PPM1G, Protein phosphatase 1G, Homo sapiens (entries 1 to 245 of 982)

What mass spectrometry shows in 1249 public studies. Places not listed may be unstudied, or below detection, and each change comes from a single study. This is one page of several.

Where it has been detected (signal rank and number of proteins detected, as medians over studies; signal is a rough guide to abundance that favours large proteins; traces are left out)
placental villi: #100 of 3200 (1 study)
EBC-1 cells: #130 of 5000 (2 studies, 91 to 170)
placental villi (Homo sapiens with Zika virus): #130 of 3200 (1 study)
mammary xenograft tumor (Homo sapiens with Mus musculus): #210 of 8100 (1 study)
LM2 cells: #210 of 7400 (1 study)
1321N1 cells: #270 of 11000 (1 study)
embryoid bodies: #270 of 7200 (1 study)
1BR3-hTERT cells: #270 of 7400 (1 study)
Kasumi-1 cells: #220 of 4500 (3 studies, 200 to 630)
Merkel cell carcinoma xenograft tumor (Homo sapiens with Mus musculus): #340 of 11000 (1 study)
cultured breast cell line: #280 of 6900 (1 study)
iPSC-derived neuronal cells: #300 of 7600 (1 study)
SUIT-2.028 cells: #140 of 1700 (1 study)
MCF7 and T47D cells: #340 of 7400 (1 study)
MD55A3 cells: #340 of 7700 (1 study)
NB1 cells: #360 of 8300 (2 studies, 210 to 510)
diffuse intrinsic pontine glioma cells: #200 of 2600 (1 study)
A375R cells: #320 of 5600 (1 study)
SQ20B cells: #240 of 3200 (1 study)
giant cell tumor of bone cells: #360 of 7000 (1 study)
CHME3 cells: #270 of 3800 (1 study)
U937 cells: #320 of 5400 (6 studies, 94 to 560)
SaOS-2 cells: #320 of 5400 (2 studies, 310 to 340)
neural stem cells: #410 of 8400 (2 studies, 340 to 470)
osteosarcoma cells: #380 of 7100 (1 study)
NLF cells: #270 of 3600 (1 study)
BT40 cells: #300 of 4600 (1 study)
BeWo b30 cells: #290 of 4000 (1 study)
HCT-15 cells: #360 of 5900 (2 studies, 200 to 510)
SK-MEL-147 cells: #420 of 8000 (1 study)
KM12 cells: #350 of 5500 (2 studies, 290 to 410)
ovarian clear cell carcinoma cells: #380 of 6100 (1 study)
U1 cells (Homo sapiens with Human immunodeficiency virus 1): #400 of 6400 (1 study)
SW480 and SW620 cells: #310 of 3700 (1 study)
SeAx cells: #300 of 3500 (1 study)
HT-29 cells: #450 of 7500 (5 studies, 250 to 1300)
Patu-T cells: #280 of 2800 (1 study)
tumor: #420 of 6200 (1 study)
ERα-CALUX cells: #370 of 4700 (1 study)
testis: #420 of 5700 (1 study)
GSC456 glioblastoma stem cells: #460 of 7000 (1 study)
293T cells (Homo sapiens with Severe acute respiratory syndrome coronavirus 2): #480 of 7600 (1 study)
KMS-34 cells: #380 of 4700 (1 study)
naive pluripotent stem cells: #360 of 4300 (1 study)
Flp-In 293 cells: #490 of 7700 (1 study)
lymphoma cell lines: #540 of 9100 (1 study)
MEL202 R625G-DEG cells: #510 of 7900 (1 study)
SH-SY5Y cells: #490 of 7100 (16 studies, middle half 330 to 700)
OCI-AML2 cells: #430 of 5200 (2 studies, 290 to 560)
NBL-S cells: #380 of 3900 (1 study)
HEK293 Flp-In cells: #560 of 8400 (1 study)
SNU-C5 cells (Homo sapiens with Escherichia coli): #590 of 9100 (1 study)
SIG-M5 cells: #480 of 5800 (1 study)
OCI-AML3 cells: #410 of 4300 (3 studies, 240 to 460)
SNU-C5 cells: #570 of 8000 (1 study)
WM-266-4 cells: #320 of 2500 (1 study)
MelJuSo cells: #450 of 5000 (2 studies, 440 to 470)
LS180 cells: #680 of 11000 (1 study)
SKOV3-IP1 cells: #520 of 6300 (1 study)
HAP1 cells: #550 of 7000 (12 studies, middle half 500 to 780)
trophectoderm-like cells: #610 of 8600 (1 study)
PSN1 cells: #620 of 8900 (1 study)
SK-MEL-2 cells: #540 of 6600 (1 study)
H9 embryonic stem cells: #450 of 4600 (1 study)
HCCLM3 cells: #510 of 5800 (1 study)
NALM-6 cells: #610 of 8100 (1 study)
KM12L4a cells: #510 of 5600 (1 study)
Panc 10.05 cells: #500 of 5500 (1 study)
SK-N-SH cells (Homo sapiens with Severe acute respiratory syndrome coronavirus 2): #460 of 4600 (1 study)
KBM-7 cells: #590 of 7500 (1 study)
A375 cells: #510 of 5600 (16 studies, middle half 420 to 660)
stem cell-derived cerebral organoids: #510 of 5600 (1 study)
PL-21 cells: #520 of 5700 (1 study)
SK-N-BE(2) cells: #560 of 6600 (2 studies, 460 to 660)
HEL cells: #510 of 5500 (1 study)
RKO cells: #500 of 5200 (9 studies, middle half 430 to 580)
HMy2.C1R cells: #620 of 7700 (1 study)
HLE-B3 cells: #480 of 4600 (1 study)
A549-ACE2 cells (Homo sapiens with Severe acute respiratory syndrome coronavirus 2): #540 of 5700 (3 studies, 380 to 690)
COR-L24 cells: #650 of 8500 (1 study)
telencephalic organoids: #550 of 5900 (1 study)
urothelial tumoroids: #440 of 3800 (1 study)
MV4-11 cells: #570 of 6300 (6 studies, 240 to 1000)
LS174T cells: #490 of 4700 (2 studies, 420 to 560)
urothelial tumor cells: #440 of 3700 (1 study)
MAST109 cells: #670 of 8700 (1 study)
HEL92.1.7 cells: #560 of 5800 (1 study)
SiHa cells (Homo sapiens with Human papillomavirus type 16): #460 of 3900 (1 study)
pericytes (Homo sapiens with Severe acute respiratory syndrome coronavirus 2): #590 of 6500 (1 study)
Expi293F cells: #430 of 3400 (1 study)
RPMI-8226 cells: #520 of 4900 (3 studies, 360 to 970)
SW1463 cells: #690 of 8600 (1 study)
U2OS cells: #530 of 5000 (19 studies, middle half 390 to 680)
Mono-Mac-6 cells: #580 of 6000 (1 study)
ABC-1 cells: #440 of 3300 (1 study)
NT2-D1 cells: #530 of 4800 (1 study)
BLM cells: #670 of 7700 (1 study)
iPSC-derived cardiomyocyte differentiation culture: #500 of 4400 (1 study)
A549-ACE2 cells: #580 of 5700 (3 studies, 420 to 710)
KG-1 cells: #590 of 6000 (1 study)
iPSC-derived neural cells: #700 of 8300 (1 study)
SET-2 cells: #590 of 5900 (1 study)
NT2 cells: #610 of 6100 (2 studies, 270 to 940)
A549 cells (Homo sapiens with Human adenovirus C serotype 5): #580 of 5600 (1 study)
medulloblastoma tumor: #710 of 8300 (1 study)
2102Ep cells: #440 of 3200 (1 study)
PeTa cells: #480 of 3700 (1 study)
prostate cancer cells: #720 of 8400 (2 studies, 540 to 900)
92-1 cells: #430 of 2900 (1 study)
HCT116 cells: #560 of 5100 (34 studies, middle half 470 to 690)
SK-N-BE(2) cells (Homo sapiens with Human alphaherpesvirus 3): #590 of 5600 (1 study)
SK-N-SH cells (Homo sapiens with Japanese encephalitis virus): #450 of 3200 (1 study)
JeKo-1 cells: #590 of 5500 (1 study)
KG-1a cells: #620 of 6000 (1 study)
HK-2 cells (Homo sapiens with Severe acute respiratory syndrome coronavirus 2): #520 of 4300 (1 study)
thymus: #440 of 3100 (1 study)
MNT-1 cells: #610 of 5800 (2 studies, 550 to 660)
Ewing sarcoma cells: #680 of 7300 (1 study)
colon cancer cells: #630 of 6100 (1 study)
PLB-985 cells: #620 of 5900 (1 study)
OCI-AML5 cells: #630 of 5900 (1 study)
pancreatic cancer cells: #650 of 6300 (3 studies, 480 to 890)
NCI-H929 cells: #760 of 8500 (1 study)
SNU-423 cells: #670 of 6600 (1 study)
SW480 cells: #660 of 6500 (9 studies, middle half 610 to 830)
pancreatic neuroendocrine neoplasm: #690 of 7000 (1 study)
SCC61 cells: #480 of 3300 (1 study)
A549 cells (Homo sapiens with Influenza B virus): #610 of 5300 (1 study)
LNCaP-abl cells: #360 of 1900 (1 study)
HEK293T cells: #610 of 5200 (47 studies, middle half 400 to 810)
MM6 cells: #650 of 5900 (1 study)
SK-N-SH cells (Homo sapiens with West Nile virus): #480 of 3200 (1 study)
OPM-2 cells: #760 of 8100 (1 study)
SK-N-BE(2)-C cells: #580 of 4700 (1 study)
SKM-1 cells: #660 of 6000 (1 study)
HepAD38 cells: #560 of 4400 (1 study)
A549 cells (Homo sapiens with Simian adenovirus Y25 with Severe acute respiratory syndrome coronavirus 2): #680 of 6400 (1 study)
Jurkat cells: #640 of 5600 (19 studies, middle half 510 to 900)
LP-1 cells: #770 of 8100 (1 study)
NCI-H2030 cells: #640 of 5600 (2 studies, 640 to 650)
GP2d cells: #680 of 6200 (1 study)
A1847 cells: #580 of 4400 (1 study)
medulloblastoma: #760 of 7700 (2 studies, 690 to 840)
MIA PaCa-2 cells: #620 of 5100 (13 studies, middle half 480 to 640)
JSQ-3 cells: #500 of 3300 (1 study)
SK-N-SH cells: #500 of 3300 (1 study)
LS1034 cells: #780 of 7900 (1 study)
Caco-2 cells (Homo sapiens with Severe acute respiratory syndrome coronavirus 2): #620 of 5100 (4 studies, 450 to 640)
MKL-1 cells (Homo sapiens with Merkel cell polyomavirus): #550 of 3900 (1 study)
BE(2)-C cells: #650 of 5400 (2 studies, 610 to 690)
induced pluripotent stem cells: #730 of 7000 (20 studies, middle half 620 to 900)
MOLT-4 cells: #660 of 5600 (2 studies, 530 to 780)
A549-hACE2 cells (Homo sapiens with Severe acute respiratory syndrome coronavirus 2): #720 of 6700 (1 study)
RS4;11 cells: #670 of 5800 (1 study)
H1975 cells: #480 of 3000 (1 study)
cervical squamous cell carcinoma cells: #700 of 6300 (1 study)
A431/CCKBR cells: #520 of 3500 (1 study)
CD34+ hematopoietic stem/progenitor cells: #740 of 7000 (1 study)
HEK293 cells: #660 of 5400 (53 studies, middle half 540 to 810)
PNT1A cells: #650 of 5300 (1 study)
pericytes (Homo sapiens with Human immunodeficiency virus 1 with Severe acute respiratory syndrome coronavirus 2): #720 of 6500 (1 study)
H441 cells: #780 of 7600 (3 studies, 630 to 900)
DAOY cells: #690 of 5900 (2 studies, 650 to 730)
pluripotent stem cells: #680 of 5600 (1 study)
A549 cells: #710 of 6200 (30 studies, middle half 550 to 890)
MEG-01 cells: #780 of 7300 (2 studies, 580 to 970)
infrarenal aorta: #440 of 2300 (1 study)
MCF-7 cells: #620 of 4600 (32 studies, middle half 490 to 760)
SK-MEL-28 cells: #760 of 7000 (2 studies, 630 to 890)
HMC3 cells: #820 of 8100 (2 studies, 350 to 1300)
THP-1 cells (Homo sapiens with Semliki Forest virus): #640 of 4900 (1 study)
Calu-3 cells (Homo sapiens with Severe acute respiratory syndrome coronavirus 2): #790 of 7400 (4 studies, 600 to 2400)
epithelial cells: #490 of 2900 (1 study)
colorectal cancer organoids: #730 of 6200 (3 studies, 380 to 1600)
KCNR cells: #870 of 8700 (1 study)
CCRF-CEM cells: #560 of 3600 (1 study)
LOUCY cells: #560 of 3600 (1 study)
OV81.2 cells: #790 of 7200 (1 study)
EA.hy926 cells: #830 of 7900 (2 studies, 520 to 1100)
A431 cells: #740 of 6200 (4 studies, 600 to 1200)
NCI-H1975 cells: #700 of 5500 (2 studies, 620 to 780)
A549 cells (Homo sapiens with Influenza A virus): #790 of 7100 (4 studies, 670 to 1700)
SU.86.86 cells: #840 of 7900 (1 study)
differentiated neural progenitor cells: #730 of 5900 (1 study)
Ewing sarcoma xenograft tumors (Homo sapiens with Mus musculus): #710 of 5600 (1 study)
SW620 cells: #670 of 5000 (6 studies, 420 to 830)
MDA-MB-468 cells: #710 of 5600 (5 studies, 520 to 850)
HPB-ALL cells: #540 of 3200 (1 study)
WaGa cells (Homo sapiens with Merkel cell polyomavirus): #620 of 4200 (1 study)
QBI-293 cells: #800 of 7000 (1 study)
gastric cancer cell lines: #830 of 7500 (1 study)
PEER cells: #560 of 3400 (1 study)
cancer cell lines: #800 of 6900 (2 studies, 350 to 1300)
iPSC-derived dopaminergic neurons: #910 of 8800 (1 study)
iPSC-derived retinal pigment epithelium: #840 of 7600 (1 study)
Ishikawa cells: #710 of 5400 (2 studies, 360 to 1100)
embryonic stem cells: #820 of 7100 (6 studies, 480 to 1500)
A549-hACE2 cells: #800 of 6700 (1 study)
T-REx-293 cells: #820 of 7100 (2 studies, 560 to 1100)
A-498 cells: #710 of 5300 (2 studies, 660 to 770)
Caco-2 cells: #660 of 4500 (7 studies, 610 to 1800)
A549-ACE2 cells (Homo sapiens with Severe acute respiratory syndrome-related coronavirus): #740 of 5700 (1 study)
Ramos cells: #660 of 4500 (5 studies, 550 to 1100)
ACHN cells: #580 of 3400 (1 study)
SUM159PT cells: #740 of 5600 (6 studies, 570 to 1200)
lymphoblastoid cells: #600 of 3600 (2 studies, 520 to 680)
SUP-T1 cells: #520 of 2700 (2 studies, 420 to 610)
P12-ICHIKAWA cells: #570 of 3300 (1 study)
LPS141 cells: #810 of 6600 (1 study)
HL-60 cells: #670 of 4600 (6 studies, 340 to 850)
HSB-2 cells: #580 of 3300 (1 study)
hTERT RPE-1 cells: #840 of 7100 (3 studies, 490 to 1000)
A549 cells (Homo sapiens with Severe acute respiratory syndrome coronavirus 2): #640 of 4100 (4 studies, 300 to 940)
KARPAS-45 cells: #580 of 3400 (1 study)
HT-1080 cells: #710 of 5000 (5 studies, 620 to 980)
JJN-3 cells: #920 of 8400 (1 study)
EOL-1 cells: #770 of 5900 (1 study)
Calu-3 cells: #870 of 7400 (2 studies, 830 to 910)
AC16 cells (Homo sapiens with Severe acute respiratory syndrome coronavirus 2): #670 of 4400 (1 study)
Flp-In T-REx 293 cells: #920 of 8300 (1 study)
EGI-1 cells: #770 of 5800 (1 study)
iPSC-derived endothelial cells: #830 of 6700 (1 study)
Huh7 cells (Homo sapiens with Severe acute respiratory syndrome coronavirus 2): #780 of 5900 (2 studies, 510 to 1000)
SW48 cells: #590 of 3400 (1 study)
NB4 cells: #710 of 4900 (2 studies, 400 to 1000)
K562 cells: #790 of 5900 (23 studies, middle half 570 to 960)
H460 cells: #710 of 4800 (2 studies, 420 to 990)
ML-2 cells: #780 of 5800 (1 study)
neurons: #780 of 5800 (1 study)
SCC13 cells: #680 of 4400 (1 study)
bladder cancer cell lines: #720 of 4900 (1 study)
neural progenitor cells: #790 of 5700 (5 studies, 660 to 940)
LN-229 cells: #470 of 2000 (2 studies, 460 to 470)
RC-K8 cells: #930 of 7800 (1 study)
HFFF2 cells (Homo sapiens with Human betaherpesvirus 5): #870 of 6800 (1 study)
SEM cells: #960 of 8100 (1 study)
THP-1 cells: #710 of 4400 (18 studies, middle half 510 to 940)
Panc-1 cells: #800 of 5600 (8 studies, middle half 680 to 890)
OCI-Ly1 cells: #960 of 7900 (1 study)
RMG-1 cells: #540 of 2500 (1 study)
WPMY-1 cells: #600 of 3100 (1 study)
ME-1 cells: #820 of 5800 (1 study)
HPNE cells: #760 of 4900 (1 study)
AMO-1 cells: #680 of 3900 (2 studies, 460 to 910)
HaCaT cells (Homo sapiens with Human alphaherpesvirus 1): #830 of 5800 (1 study)